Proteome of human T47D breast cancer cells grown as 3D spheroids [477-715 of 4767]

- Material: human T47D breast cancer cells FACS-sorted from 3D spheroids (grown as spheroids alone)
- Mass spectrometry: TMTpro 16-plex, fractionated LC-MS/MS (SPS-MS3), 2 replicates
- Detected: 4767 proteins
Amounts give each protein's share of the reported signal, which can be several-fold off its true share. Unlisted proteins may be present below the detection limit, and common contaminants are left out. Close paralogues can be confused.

Rank	Symbol	Accession	Description	Abundance (%)
477	SRRT	Q9BXP5	Serrate RNA effector molecule homolog	0.049
478	CHD4	Q14839	Chromodomain-helicase-DNA-binding protein 4	0.049
479	NT5C2	P49902	Cytosolic purine 5'-nucleotidase	0.049
480	SMARCA5	O60264	SWI/SNF-related matrix-associated actin-dependent regulator of chromatin subfamily A member 5	0.049
481	UBE2I	P63279	SUMO-conjugating enzyme UBC9	0.049
482	NSFL1C	Q9UNZ2	NSFL1 cofactor p47	0.049
483	ACO1	P21399	Cytoplasmic aconitate hydratase	0.049
484	TRIM25	Q14258	E3 ubiquitin/ISG15 ligase TRIM25	0.049
485	ASS1	P00966	Argininosuccinate synthase	0.049
486	TKFC	Q3LXA3	Triokinase/FMN cyclase	0.048
487	PRPF19	Q9UMS4	Pre-mRNA-processing factor 19	0.048
488	ATP6V1E1	P36543	V-type proton ATPase subunit E 1	0.048
489	LRBA	P50851	Lipopolysaccharide-responsive and beige-like anchor protein	0.048
490	SMC3	Q9UQE7	Structural maintenance of chromosomes protein 3	0.048
491	TUBB4B	P68371	Tubulin beta-4B chain	0.048
492	PAPSS2	O95340	Bifunctional 3'-phosphoadenosine 5'-phosphosulfate synthase 2	0.048
493	ABCF3	Q9NUQ8	ATP-binding cassette sub-family F member 3	0.048
494	EIF3J	O75822	Eukaryotic translation initiation factor 3 subunit J	0.048
495	UGGT1	Q9NYU2	UDP-glucose:glycoprotein glucosyltransferase 1	0.048
496	SEPTIN7	Q16181	Septin-7	0.048
497	UQCRC2	P22695	Cytochrome b-c1 complex subunit 2, mitochondrial	0.048
498	GFM1	Q96RP9	Elongation factor G, mitochondrial	0.048
499	LMNB1	P20700	Lamin-B1	0.047
500	U2SURP	O15042	U2 snRNP-associated SURP motif-containing protein	0.047
501	OAT	P04181	Ornithine aminotransferase, mitochondrial	0.047
502	RPS3A	P61247	Small ribosomal subunit protein eS1	0.047
503	CALU	O43852	Calumenin	0.047
504	PSMC6	P62333	26S proteasome regulatory subunit 10B	0.047
505	TUBB	P07437	Tubulin beta chain	0.047
506	ACOT7	O00154	Cytosolic acyl coenzyme A thioester hydrolase	0.047
507	ETFA	P13804	Electron transfer flavoprotein subunit alpha, mitochondrial	0.047
508	MYH14	Q7Z406	Myosin-14	0.047
509	YWHAG	P61981	14-3-3 protein gamma	0.047
510	RBM25	P49756	RNA-binding protein 25	0.047
511	MAT2A	P31153	S-adenosylmethionine synthase isoform type-2	0.047
512	MDH1	P40925	Malate dehydrogenase, cytoplasmic	0.046
513	MYO6	Q9UM54	Unconventional myosin-VI	0.046
514	EIF3L	Q9Y262	Eukaryotic translation initiation factor 3 subunit L	0.046
515	FARSB	Q9NSD9	Phenylalanine--tRNA ligase beta subunit	0.046
516	MRE11	P49959	Double-strand break repair protein MRE11	0.046
517	HADHB	P55084	Trifunctional enzyme subunit beta, mitochondrial	0.046
518	RDX	P35241	Radixin	0.046
519	PRPF40A	O75400	Pre-mRNA-processing factor 40 homolog A	0.046
520	DYNC1LI1	Q9Y6G9	Cytoplasmic dynein 1 light intermediate chain 1	0.046
521	TPT1	P13693	Translationally-controlled tumor protein	0.046
522	HSPH1	Q92598	Heat shock protein 105 kDa	0.046
523	AK2	P54819	Adenylate kinase 2, mitochondrial	0.045
524	PSMA5	P28066	Proteasome subunit alpha type-5	0.045
525	RANGAP1	P46060	Ran GTPase-activating protein 1	0.045
526	CSNK2A1	P68400	Casein kinase II subunit alpha	0.045
527	ALDOC	P09972	Fructose-bisphosphate aldolase C	0.045
528	SNX3	O60493	Sorting nexin-3	0.045
529	ENAH	Q8N8S7	Protein enabled homolog	0.045
530	NUP98	P52948	Nuclear pore complex protein Nup98-Nup96	0.045
531	CPNE1	Q99829	Copine-1	0.045
532	PDIA6	Q15084	Protein disulfide-isomerase A6	0.045
533	PPP1R13L	Q8WUF5	RelA-associated inhibitor	0.045
534	NUDCD3	Q8IVD9	NudC domain-containing protein 3	0.045
535	RBBP7	Q16576	Histone-binding protein RBBP7	0.045
536	TCEA1	P23193	Transcription elongation factor A protein 1	0.045
537	RPS7	P62081	Small ribosomal subunit protein eS7	0.045
538	RPL7A	P62424	Large ribosomal subunit protein eL8	0.045
539	MTA2	O94776	Metastasis-associated protein MTA2	0.045
540	FNTB	P49356	Protein farnesyltransferase subunit beta	0.044
541	GYG1	P46976	Glycogenin-1	0.044
542	SNRPB	P14678	Small nuclear ribonucleoprotein-associated proteins B and B'	0.044
543	SNRNP70	P08621	U1 small nuclear ribonucleoprotein 70 kDa	0.044
544	DNM1L	O00429	Dynamin-1-like protein	0.044
545	RPL6	Q02878	Large ribosomal subunit protein eL6	0.044
546	MYG1	Q9HB07	MYG1 exonuclease	0.044
547	PPP1R7	Q15435	Protein phosphatase 1 regulatory subunit 7	0.044
548	RCN1	Q15293	Reticulocalbin-1	0.044
549	AP3B1	O00203	AP-3 complex subunit beta-1	0.044
550	SRSF7	Q16629	Serine/arginine-rich splicing factor 7	0.044
551	PSMA1	P25786	Proteasome subunit alpha type-1	0.044
552	KDM1A	O60341	Lysine-specific histone demethylase 1A	0.044
553	SNX12	Q9UMY4	Sorting nexin-12	0.044
554	HDGFL2	Q7Z4V5	Hepatoma-derived growth factor-related protein 2	0.044
555	DLG1	Q12959	Disks large homolog 1	0.044
556	HMGB1	P09429	High mobility group protein B1	0.044
557	IDE	P14735	Insulin-degrading enzyme	0.043
558	SNX5	Q9Y5X3	Sorting nexin-5	0.043
559	ACTR1A	P61163	Alpha-centractin	0.043
560	SEPTIN8	Q92599	Septin-8	0.043
561	CORO1B	Q9BR76	Coronin-1B	0.043
562	ARPC2	O15144	Actin-related protein 2/3 complex subunit 2	0.043
563	THOP1	P52888	Thimet oligopeptidase	0.043
564	UQCRC1	P31930	Cytochrome b-c1 complex subunit 1, mitochondrial	0.043
565	NUP93	Q8N1F7	Nuclear pore complex protein Nup93	0.043
566	PSMA2	P25787	Proteasome subunit alpha type-2	0.043
567	ECH1	Q13011	Delta(3,5)-Delta(2,4)-dienoyl-CoA isomerase, mitochondrial	0.043
568	YLPM1	P49750	YLP motif-containing protein 1	0.043
569	RBM4	Q9BWF3	RNA-binding protein 4	0.043
570	CLIC4	Q9Y696	Chloride intracellular channel protein 4	0.042
571	RPA1	P27694	Replication protein A 70 kDa DNA-binding subunit	0.042
572	PNN	Q9H307	Pinin	0.042
573	PSMB1	P20618	Proteasome subunit beta type-1	0.042
574	PSME2	Q9UL46	Proteasome activator complex subunit 2	0.042
575	UFC1	Q9Y3C8	Ubiquitin-fold modifier-conjugating enzyme 1	0.042
576	FKBP15	Q5T1M5	FK506-binding protein 15	0.042
577	HSD17B10	Q99714	3-hydroxyacyl-CoA dehydrogenase type-2	0.042
578	ADAR	P55265	Double-stranded RNA-specific adenosine deaminase	0.042
579	EIF3D	O15371	Eukaryotic translation initiation factor 3 subunit D	0.042
580	AHNAK2	Q8IVF2	Protein AHNAK2	0.042
581	SAE1	Q9UBE0	SUMO-activating enzyme subunit 1	0.042
582	PSMD4	P55036	26S proteasome non-ATPase regulatory subunit 4	0.042
583	GGH	Q92820	Gamma-glutamyl hydrolase	0.041
584	PACSIN2	Q9UNF0	Protein kinase C and casein kinase substrate in neurons protein 2	0.041
585	PSMA6	P60900	Proteasome subunit alpha type-6	0.041
586	APEH	P13798	Acylamino-acid-releasing enzyme	0.041
587	HIBADH	P31937	3-hydroxyisobutyrate dehydrogenase, mitochondrial	0.041
588	GRB2	P62993	Growth factor receptor-bound protein 2	0.041
589	RABEP1	Q15276	Rab GTPase-binding effector protein 1	0.041
590	DLD	P09622	Dihydrolipoyl dehydrogenase, mitochondrial	0.041
591	EEF1B2	P24534	Elongation factor 1-beta	0.041
592	ETF1	P62495	Eukaryotic peptide chain release factor subunit 1	0.041
593	IPO5	O00410	Importin-5	0.041
594	CLIC1	O00299	Chloride intracellular channel protein 1	0.04
595	NSUN2	Q08J23	RNA cytosine C(5)-methyltransferase NSUN2	0.04
596	TP53BP1	Q12888	TP53-binding protein 1	0.04
597	SMC1A	Q14683	Structural maintenance of chromosomes protein 1A	0.04
598	UCHL5	Q9Y5K5	Ubiquitin carboxyl-terminal hydrolase isozyme L5	0.04
599	RBMX	P38159	RNA-binding motif protein, X chromosome	0.04
600	UBA6	A0AVT1	Ubiquitin-like modifier-activating enzyme 6	0.04
601	CRKL	P46109	Crk-like protein	0.04
602	SSH3	Q8TE77	Protein phosphatase Slingshot homolog 3	0.04
603	HGS	O14964	Hepatocyte growth factor-regulated tyrosine kinase substrate	0.04
604	DUSP3	P51452	Dual specificity protein phosphatase 3	0.04
605	FEN1	P39748	Flap endonuclease 1	0.04
606	USP15	Q9Y4E8	Ubiquitin carboxyl-terminal hydrolase 15	0.04
607	PPP1CA	P62136	Serine/threonine-protein phosphatase PP1-alpha catalytic subunit	0.04
608	LGALS3	P17931	Galectin-3	0.04
609	NUDT21	O43809	Cleavage and polyadenylation specificity factor subunit 5	0.04
610	USP14	P54578	Ubiquitin carboxyl-terminal hydrolase 14	0.04
611	H2AX	P16104	Histone H2AX	0.04
612	MTREX	P42285	Exosome RNA helicase MTR4	0.04
613	GFUS	Q13630	GDP-L-fucose synthase	0.04
614	PRMT5	O14744	Protein arginine N-methyltransferase 5	0.04
615	PRDX4	Q13162	Peroxiredoxin-4	0.04
616	WDR1	O75083	WD repeat-containing protein 1	0.04
617	PFKL	P17858	ATP-dependent 6-phosphofructokinase, liver type	0.04
618	PSMD13	Q9UNM6	26S proteasome non-ATPase regulatory subunit 13	0.039
619	GOLGA3	Q08378	Golgin subfamily A member 3	0.039
620	SF1	Q15637	Splicing factor 1	0.039
621	MCCC2	Q9HCC0	Methylcrotonoyl-CoA carboxylase beta chain, mitochondrial	0.039
622	UFL1	O94874	E3 UFM1-protein ligase 1	0.039
623	RPL17	P18621	Large ribosomal subunit protein uL22	0.039
624	SRSF10	O75494	Serine/arginine-rich splicing factor 10	0.039
625	PCYT1A	P49585	Choline-phosphate cytidylyltransferase A	0.039
626	AKR7A2	O43488	Aflatoxin B1 aldehyde reductase member 2	0.039
627	SEC23IP	Q9Y6Y8	SEC23-interacting protein	0.039
628	MKI67	P46013	Proliferation marker protein Ki-67	0.039
629	DDX6	P26196	Probable ATP-dependent RNA helicase DDX6	0.039
630	NAP1L4	Q99733	Nucleosome assembly protein 1-like 4	0.039
631	TNPO1	Q92973	Transportin-1	0.039
632	DPYSL2	A0A1C7CYX9	Dihydropyrimidinase-related protein 2	0.039
633	UBAP2L	Q14157	Ubiquitin-associated protein 2-like	0.038
634	PPAT	Q06203	Amidophosphoribosyltransferase	0.038
635	ABCE1	P61221	ATP-binding cassette sub-family E member 1	0.038
636	PPP1R12A	O14974	Protein phosphatase 1 regulatory subunit 12A	0.038
637	FDPS	P14324	Farnesyl pyrophosphate synthase	0.038
638	RPS10-NUDT3	A0A1W2PQS6	RPS10-NUDT3 readthrough	0.038
639	STRAP	Q9Y3F4	Serine-threonine kinase receptor-associated protein	0.038
640	EIF2S3	P41091	Eukaryotic translation initiation factor 2 subunit 3	0.038
641	STAU1	O95793	Double-stranded RNA-binding protein Staufen homolog 1	0.038
642	PAFAH1B1	P43034	Platelet-activating factor acetylhydrolase IB subunit beta	0.038
643	PSMC4	P43686	26S proteasome regulatory subunit 6B	0.038
644	CLIP1	P30622	CAP-Gly domain-containing linker protein 1	0.038
645	CAPG	P40121	Macrophage-capping protein	0.038
646	SCFD1	Q8WVM8	Sec1 family domain-containing protein 1	0.038
647	SUPT5H	O00267	Transcription elongation factor SPT5	0.038
648	ACADM	P11310	Medium-chain specific acyl-CoA dehydrogenase, mitochondrial	0.038
649	UBE2N	P61088	Ubiquitin-conjugating enzyme E2 N	0.038
650	MARS1	P56192	Methionine--tRNA ligase, cytoplasmic	0.038
651	OGDH	Q02218	2-oxoglutarate dehydrogenase complex component E1	0.038
652	RPS17	P08708	Small ribosomal subunit protein eS17	0.038
653	EXOC7	Q9UPT5	Exocyst complex component 7	0.038
654	EIF4G2	P78344	Eukaryotic translation initiation factor 4 gamma 2	0.038
655	CGN	Q9P2M7	Cingulin	0.037
656	GAA	P10253	Lysosomal alpha-glucosidase	0.037
657	PARK7	Q99497	Parkinson disease protein 7	0.037
658	BZW2	Q9Y6E2	eIF5-mimic protein 1	0.037
659	GLRX3	O76003	Glutaredoxin-3	0.037
660	PRKAR1A	P10644	cAMP-dependent protein kinase type I-alpha regulatory subunit	0.037
661	PCBP2	Q15366	Poly(rC)-binding protein 2	0.037
662	NACA	E9PAV3	Nascent polypeptide-associated complex subunit alpha, muscle-specific form	0.037
663	SEC24C	P53992	Protein transport protein Sec24C	0.037
664	PIP4K2C	Q8TBX8	Phosphatidylinositol 5-phosphate 4-kinase type-2 gamma	0.037
665	NUP214	P35658	Nuclear pore complex protein Nup214	0.037
666	PRCP	P42785	Lysosomal Pro-X carboxypeptidase	0.037
667	NIBAN2	Q96TA1	Protein Niban 2	0.037
668	RPL38	P63173	Large ribosomal subunit protein eL38	0.037
669	AHCYL2	Q96HN2	Adenosylhomocysteinase 3	0.037
670	EVPL	Q92817	Envoplakin	0.036
671	SRP54	P61011	Signal recognition particle subunit SRP54	0.036
672	CDV3	Q9UKY7	Protein CDV3 homolog	0.036
673	NUTF2	P61970	Nuclear transport factor 2	0.036
674	VAT1	Q99536	Synaptic vesicle membrane protein VAT-1 homolog	0.036
675	SPR	P35270	Sepiapterin reductase	0.036
676	RALY	Q9UKM9	RNA-binding protein Raly	0.036
677	PFKM	P08237	ATP-dependent 6-phosphofructokinase, muscle type	0.036
678	TBC1D15	Q8TC07	TBC1 domain family member 15	0.036
679	SSBP1	Q04837	Single-stranded DNA-binding protein, mitochondrial	0.036
680	EHD4	Q9H223	EH domain-containing protein 4	0.036
681	EIF3I	Q13347	Eukaryotic translation initiation factor 3 subunit I	0.036
682	SRM	P19623	Spermidine synthase	0.036
683	HEXA	P06865	Beta-hexosaminidase subunit alpha	0.036
684	ACTL6A	O96019	Actin-like protein 6A	0.036
685	DST	Q03001	Dystonin	0.036
686	GSTT2	P0CG29	Glutathione S-transferase theta-2	0.036
687	NDUFS3	O75489	NADH dehydrogenase [ubiquinone] iron-sulfur protein 3, mitochondrial	0.036
688	SNRPD2	P62316	Small nuclear ribonucleoprotein Sm D2	0.036
689	SUGT1	Q9Y2Z0	Protein SGT1 homolog	0.036
690	NRDC	O43847	Nardilysin	0.035
691	CAST	P20810	Calpastatin	0.035
692	PPA1	Q15181	Inorganic pyrophosphatase	0.035
693	NAGK	Q9UJ70	N-acetyl-D-glucosamine kinase	0.035
694	TIAL1	Q01085	Nucleolysin TIAR	0.035
695	PPP2CB	P62714	Serine/threonine-protein phosphatase 2A catalytic subunit beta isoform	0.035
696	RAB1A	P62820	Ras-related protein Rab-1A	0.035
697	RPL13A	P40429	Large ribosomal subunit protein uL13	0.035
698	PSAT1	Q9Y617	Phosphoserine aminotransferase	0.035
699	PMPCA	Q10713	Mitochondrial-processing peptidase subunit alpha	0.035
700	TOP2A	P11388	DNA topoisomerase 2-alpha	0.035
701	NUP155	O75694	Nuclear pore complex protein Nup155	0.035
702	SNW1	Q13573	SNW domain-containing protein 1	0.035
703	NXF1	Q9UBU9	Nuclear RNA export factor 1	0.035
704	HADH	Q16836	Hydroxyacyl-coenzyme A dehydrogenase, mitochondrial	0.035
705	SMC4	Q9NTJ3	Structural maintenance of chromosomes protein 4	0.035
706	TACO1	Q9BSH4	Translational activator of cytochrome c oxidase 1	0.035
707	RFC4	P35249	Replication factor C subunit 4	0.034
708	DDX42	Q86XP3	ATP-dependent RNA helicase DDX42	0.034
709	PSMA4	P25789	Proteasome subunit alpha type-4	0.034
710	DDX21	Q9NR30	Nucleolar RNA helicase 2	0.034
711	MANBA	O00462	Beta-mannosidase	0.034
712	HNRNPH2	P55795	Heterogeneous nuclear ribonucleoprotein H2	0.034
713	ANXA3	P12429	Annexin A3	0.034
714	GUSB	P08236	Beta-glucuronidase	0.034
715	CHMP2A	O43633	Charged multivesicular body protein 2a	0.034